**Mus musculus Fbxo33 F-box only protein 33**

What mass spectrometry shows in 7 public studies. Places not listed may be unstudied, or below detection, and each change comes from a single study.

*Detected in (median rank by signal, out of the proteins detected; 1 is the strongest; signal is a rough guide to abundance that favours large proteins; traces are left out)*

CD8+ T cells	no. 3500 of 6200 (2 studies, 2900 to 4200)
round spermatids	no. 4100 of 7000 (1 study)
IMG microglial cells	no. 5500 of 8300 (1 study)

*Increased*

primary CD4+ T cells from mice transduced with an empty vector | CD3/CD28 activation for 24 h vs non-stimulated, empty vector | 1.5-fold (n=4)
primary CD4+ T cells from mice transduced with an empty vector | CD3/CD28 activation for 48 h vs non-stimulated, empty vector | 1.9-fold (n=4)
CD8+ T cells from wild-type mice | CD3/CD28 stimulation for 48 h vs not stimulated, Foxk1 knockout | 2.7-fold (n=4)
mouse Hepa1-6 hepatoma cells | 6-AN/Cys@ZIF-8 (24 h) vs untreated | 1.8-fold (n=4)